SP1 (Uncharacterized protein) in Gallus gallus

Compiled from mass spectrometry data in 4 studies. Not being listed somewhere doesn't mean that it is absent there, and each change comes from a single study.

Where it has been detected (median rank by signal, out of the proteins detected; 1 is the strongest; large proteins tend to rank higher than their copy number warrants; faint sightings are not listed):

  bursa of Fabricius (Gallus gallus with Reticuloendotheliosis virus) | no. 1800 of 5600 (1 study)
  midbrain | no. 2700 of 5800 (1 study)
  chondrogenic micromass culture | no. 2900 of 5900 (1 study)
  DT40 cells | no. 3200 of 6100 (1 study)

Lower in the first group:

  day 15 vs day 1 of chondrogenic culture [chondrogenic micromass cultures from chicken embryonic limb bud chondroprogenitor cells]: quantified only in Day 1 (n=3)
  day 6 vs day 1 of chondrogenic culture [chondrogenic micromass cultures from chicken embryonic limb bud chondroprogenitor cells]: quantified only in Day 1 (n=3)